## ABCB10 – ATP binding cassette subfamily B member 10 in Canis lupus

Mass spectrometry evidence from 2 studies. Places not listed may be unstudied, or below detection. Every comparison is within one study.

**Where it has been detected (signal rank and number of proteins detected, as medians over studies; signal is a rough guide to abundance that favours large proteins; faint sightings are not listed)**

- endothelial colony-forming cells; no. 5000 of 7200 (1 study)

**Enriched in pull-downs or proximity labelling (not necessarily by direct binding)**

- claudin 1 pull-down vs GFP alone [anti-GFP pull-downs from MDCK-C7 cells expressing tagged human claudins or GFP]: 3.3-fold (n=4)
- claudin 10b pull-down vs GFP alone [anti-GFP pull-downs from MDCK-C7 cells expressing tagged human claudins or GFP]: 2.8-fold (n=4)
- claudin 12 pull-down vs GFP alone [anti-GFP pull-downs from MDCK-C7 cells expressing tagged human claudins or GFP]: quantified only in Claudin 12 (n=4)
- claudin 14 pull-down vs GFP alone [anti-GFP pull-downs from MDCK-C7 cells expressing tagged human claudins or GFP]: 2.2-fold (n=4); this study has 5 more such comparisons